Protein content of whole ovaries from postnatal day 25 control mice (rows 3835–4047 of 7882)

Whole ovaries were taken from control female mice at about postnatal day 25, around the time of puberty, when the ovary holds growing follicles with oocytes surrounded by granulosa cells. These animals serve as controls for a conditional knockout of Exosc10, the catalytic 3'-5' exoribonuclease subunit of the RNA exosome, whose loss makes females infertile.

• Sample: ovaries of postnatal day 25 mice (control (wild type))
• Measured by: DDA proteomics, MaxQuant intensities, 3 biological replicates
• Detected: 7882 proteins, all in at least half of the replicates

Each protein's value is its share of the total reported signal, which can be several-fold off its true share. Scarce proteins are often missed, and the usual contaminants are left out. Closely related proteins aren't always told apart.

| rank | gene | accession | amount (ppm) |
| --- | --- | --- | --- |
| 3835 | Ebna1bp2 | Q9D903 | 36 |
| 3836 | Cnot11 | Q9CWN7 | 36 |
| 3837 | Ptdss2 | Q9Z1X2 | 36 |
| 3838 | Kif3a | P28741 | 36 |
| 3839 | Nt5c3a | Q9D020 | 36 |
| 3840 | Smoc1 | Q8BLY1 | 36 |
| 3841 | Pdk2 | Q9JK42 | 36 |
| 3842 | Gk | Q64516 | 36 |
| 3843 | Vps53 | Q8CCB4 | 36 |
| 3844 | Smug1 | Q6P5C5 | 36 |
| 3845 | Cdk2ap1 | O35207 | 36 |
| 3846 | Clcn5 | Q9WVD4 | 36 |
| 3847 | Idua | P48441 | 36 |
| 3848 | Ubap1 | Q8BH48 | 36 |
| 3849 | Tfb1m | Q8JZM0 | 36 |
| 3850 | Eya3 | P97480 | 36 |
| 3851 | Thoc5 | Q8BKT7 | 36 |
| 3852 | Dnajc1 | Q61712 | 36 |
| 3853 | Tgoln1 | Q62313 | 36 |
| 3854 | Cdc123 | Q8CII2 | 36 |
| 3855 | Hspb8 | Q9JK92 | 36 |
| 3856 | Spast | Q9QYY8 | 36 |
| 3857 | Usp28 | Q5I043 | 36 |
| 3858 | Snx17 | Q8BVL3 | 36 |
| 3859 | Zwint | Q9CQU5 | 36 |
| 3860 | Nol10 | Q5RJG1 | 36 |
| 3861 | Alg5 | Q9DB25 | 35 |
| 3862 | Upk3b | Q80YF6 | 35 |
| 3863 | Msto1 | Q2YDW2 | 35 |
| 3864 | Nol9 | Q3TZX8 | 35 |
| 3865 | Jup | Q02257 | 35 |
| 3866 | Eif4enif1 | Q9EST3 | 35 |
| 3867 | Mrpl41 | Q9CQN7 | 35 |
| 3868 | Dmap1 | Q9JI44 | 35 |
| 3869 | Susd2 | Q9DBX3 | 35 |
| 3870 | Eps8 | Q08509 | 35 |
| 3871 | Riox2 | Q8CD15 | 35 |
| 3872 | Lrch2 | Q3UMG5 | 35 |
| 3873 | Fam98a | Q3TJZ6 | 35 |
| 3874 | Ralbp1 | Q62172 | 35 |
| 3875 | Hmga1 | P17095 | 35 |
| 3876 | Wdr7 | Q920I9 | 35 |
| 3877 | Sp3 | O70494 | 35 |
| 3878 | Ezh2 | Q61188 | 35 |
| 3879 | Gpc1 | Q9QZF2 | 35 |
| 3880 | Nip7 | Q9CXK8 | 35 |
| 3881 | Arid4a | F8VPQ2 | 35 |
| 3882 | Wfs1 | P56695 | 35 |
| 3883 | Cdh11 | P55288 | 35 |
| 3884 | Gpsm2 | Q8VDU0 | 35 |
| 3885 | Usp15 | Q8R5H1 | 35 |
| 3886 | Dph6 | Q9CQ28 | 35 |
| 3887 | Rab3gap2 | Q8BMG7 | 35 |
| 3888 | Arhgdib | Q61599 | 35 |
| 3889 | Tmem201 | A2A8U2 | 35 |
| 3890 | Cachd1 | Q6PDJ1 | 35 |
| 3891 | Lzts2 | Q91YU6 | 35 |
| 3892 | Copz2 | Q9JHH9 | 35 |
| 3893 | Acyp2 | P56375 | 35 |
| 3894 | Sfr1 | Q8BP27 | 35 |
| 3895 | Nxn | P97346 | 35 |
| 3896 | S100a4 | P07091 | 35 |
| 3897 | Vars2 | Q3U2A8 | 35 |
| 3898 | Sars2 | Q9JJL8 | 35 |
| 3899 | Ston1 | Q8CDJ8 | 35 |
| 3900 | NJMU_MOUSE | Q9CYI0 | 35 |
| 3901 | Trmt6 | Q8CE96 | 35 |
| 3902 | Crtc1 | Q68ED7 | 35 |
| 3903 | Agpat1 | O35083 | 35 |
| 3904 | Dpy19l1 | A6X919 | 35 |
| 3905 | Sin3a | Q60520 | 35 |
| 3906 | Imp4 | Q8VHZ7 | 35 |
| 3907 | Sco2 | Q8VCL2 | 35 |
| 3908 | Lrch3 | Q8BVU0 | 35 |
| 3909 | Sugp1 | Q8CH02 | 35 |
| 3910 | Shtn1 | Q8K2Q9 | 35 |
| 3911 | Creld1 | Q91XD7 | 35 |
| 3912 | Gak | Q99KY4 | 35 |
| 3913 | Sh2d4a | Q9D7V1 | 35 |
| 3914 | Fah | P35505 | 35 |
| 3915 | Iigp1 | Q9QZ85 | 35 |
| 3916 | Map2 | P20357 | 35 |
| 3917 | Rbm27 | Q5SFM8 | 35 |
| 3918 | Tle3 | Q08122 | 35 |
| 3919 | Rab5b | P61021 | 35 |
| 3920 | Morf4l2 | Q9R0Q4 | 35 |
| 3921 | CO040_MOUSE | Q9CRC3 | 35 |
| 3922 | Hgsnat | Q3UDW8 | 35 |
| 3923 | Noc4l | Q8BHY2 | 35 |
| 3924 | Ptpn13 | Q64512 | 35 |
| 3925 | Prorsd1 | Q9D820 | 35 |
| 3926 | Kmt2d | Q6PDK2 | 34 |
| 3927 | Hmox1 | P14901 | 34 |
| 3928 | Mrps17 | Q9CQE3 | 34 |
| 3929 | Abhd4 | Q8VD66 | 34 |
| 3930 | Sat2 | Q6P8J2 | 34 |
| 3931 | Nck2 | O55033 | 34 |
| 3932 | Bbx | Q8VBW5 | 34 |
| 3933 | Ddx18 | Q8K363 | 34 |
| 3934 | Cep131 | Q62036 | 34 |
| 3935 | Mrpl19 | Q9D338 | 34 |
| 3936 | Rybp | Q8CCI5 | 34 |
| 3937 | Naa30 | Q8CES0 | 34 |
| 3938 | Osbpl11 | Q8CI95 | 34 |
| 3939 | Gsta3 | P30115 | 34 |
| 3940 | Gtpbp4 | Q99ME9 | 34 |
| 3941 | Eef1akmt2 | Q9D853 | 34 |
| 3942 | Nol8 | Q3UHX0 | 34 |
| 3943 | Polr1f | Q78WZ7 | 34 |
| 3944 | H2-Q10 | P01898 | 34 |
| 3945 | Abcd2 | Q61285 | 34 |
| 3946 | Smim14 | Q91VT8 | 34 |
| 3947 | Map2k2 | Q63932 | 34 |
| 3948 | Taf7 | Q9R1C0 | 34 |
| 3949 | Golim4 | Q8BXA1 | 34 |
| 3950 | Tasor | Q69ZR9 | 34 |
| 3951 | Ergic2 | Q9CR89 | 34 |
| 3952 | Abhd6 | Q8R2Y0 | 34 |
| 3953 | Fuca1 | Q99LJ1 | 34 |
| 3954 | Pfkfb2 | P70265 | 34 |
| 3955 | Abcc3 | B2RX12 | 34 |
| 3956 | Naprt | Q8CC86 | 34 |
| 3957 | St3gal6 | Q8VIB3 | 34 |
| 3958 | Washc1 | Q8VDD8 | 34 |
| 3959 | Cdc42bpb | Q7TT50 | 34 |
| 3960 | Rilpl1 | Q9JJC6 | 34 |
| 3961 | Coa6 | Q8BGD8 | 34 |
| 3962 | Syne1 | Q6ZWR6 | 34 |
| 3963 | Selenom | Q8VHC3 | 34 |
| 3964 | Golt1b | Q9CR60 | 34 |
| 3965 | Saal1 | Q9D2C2 | 34 |
| 3966 | Selenos | Q9BCZ4 | 34 |
| 3967 | Stat6 | P52633 | 34 |
| 3968 | Atg5 | Q99J83 | 34 |
| 3969 | Hmgn3 | Q9DCB1 | 34 |
| 3970 | Crtc3 | Q91X84 | 34 |
| 3971 | Tmem256 | Q5F285 | 34 |
| 3972 | Mfn1 | Q811U4 | 34 |
| 3973 | Thg1l | Q9CY52 | 34 |
| 3974 | F12 | Q80YC5 | 34 |
| 3975 | Nfic | P70255 | 34 |
| 3976 | Tspan6 | O70401 | 34 |
| 3977 | Vps11 | Q91W86 | 34 |
| 3978 | Spns1 | Q8R0G7 | 34 |
| 3979 | Stx5 | Q8K1E0 | 34 |
| 3980 | Prr12 | E9PYL2 | 34 |
| 3981 | Sp1 | O89090 | 34 |
| 3982 | Pkn2 | Q8BWW9 | 34 |
| 3983 | Serpind1 | P49182 | 34 |
| 3984 | Dhcr7 | O88455 | 34 |
| 3985 | Rbm4 | Q8C7Q4 | 34 |
| 3986 | Utp25 | Q8BTT6 | 34 |
| 3987 | Gca | Q8VC88 | 34 |
| 3988 | Nipbl | Q6KCD5 | 34 |
| 3989 | Slx9 | P58468 | 34 |
| 3990 | Chchd6 | Q91VN4 | 34 |
| 3991 | Ngdn | Q9DB96 | 34 |
| 3992 | Nop2 | Q922K7 | 34 |
| 3993 | Sephs2 | P97364 | 34 |
| 3994 | CA050_MOUSE | Q5EBG8 | 34 |
| 3995 | Ints9 | Q8K114 | 34 |
| 3996 | Lyve1 | Q8BHC0 | 34 |
| 3997 | Scfd2 | Q8BTY8 | 34 |
| 3998 | Ttc21b | Q0HA38 | 34 |
| 3999 | Vkorc1l1 | Q6TEK5 | 34 |
| 4000 | Gpalpp1 | Q69ZC8 | 34 |
| 4001 | Usp8 | Q80U87 | 33 |
| 4002 | Epdr1 | Q99M71 | 33 |
| 4003 | Nlrp4a | Q8BU40 | 33 |
| 4004 | Mrpl43 | Q99N89 | 33 |
| 4005 | Gas6 | Q61592 | 33 |
| 4006 | Hikeshi | Q9DD02 | 33 |
| 4007 | Gbe1 | Q9D6Y9 | 33 |
| 4008 | Rbsn | Q80Y56 | 33 |
| 4009 | Trim33 | Q99PP7 | 33 |
| 4010 | Fam234a | Q8C0Z1 | 33 |
| 4011 | Ncoa2 | Q61026 | 33 |
| 4012 | Cep55 | Q8BT07 | 33 |
| 4013 | Sde2 | Q8K1J5 | 33 |
| 4014 | Pik3r1 | P26450 | 33 |
| 4015 | Cbl | P22682 | 33 |
| 4016 | Fnbp4 | Q6ZQ03 | 33 |
| 4017 | Isoc2b | Q9DCC7 | 33 |
| 4018 | Tmem209 | Q8BRG8 | 33 |
| 4019 | Sidt2 | Q8CIF6 | 33 |
| 4020 | Dusp12 | Q9D0T2 | 33 |
| 4021 | Tor1aip2 | Q8BYU6 | 33 |
| 4022 | Pak1 | O88643 | 33 |
| 4023 | Wdr6 | Q99ME2 | 33 |
| 4024 | Ralgapb | Q8BQZ4 | 33 |
| 4025 | Snrnp27 | Q8K194 | 33 |
| 4026 | Ppp5c | Q60676 | 33 |
| 4027 | Uck2 | Q99PM9 | 33 |
| 4028 | Kifbp | Q6ZPU9 | 33 |
| 4029 | Brd2 | Q7JJ13 | 33 |
| 4030 | Nsun5 | Q8K4F6 | 33 |
| 4031 | Gnpat | P98192 | 33 |
| 4032 | Plcg1 | Q62077 | 33 |
| 4033 | Pdcd2 | P46718 | 33 |
| 4034 | Ccdc93 | Q7TQK5 | 33 |
| 4035 | Prmt7 | Q922X9 | 33 |
| 4036 | Gulp1 | Q8K2A1 | 33 |
| 4037 | Deptor | Q570Y9 | 33 |
| 4038 | Mvd | Q99JF5 | 33 |
| 4039 | Cnmd | Q9Z1F6 | 33 |
| 4040 | Nelfa | Q8BG30 | 33 |
| 4041 | Spats2l | Q91WJ7 | 33 |
| 4042 | Flot2 | Q60634 | 33 |
| 4043 | Tgtp2 | Q3T9E4 | 33 |
| 4044 | Pex5 | O09012 | 33 |
| 4045 | Ctc1 | Q5SUQ9 | 33 |
| 4046 | Ptprg | Q05909 | 33 |
| 4047 | Setd3 | Q91WC0 | 33 |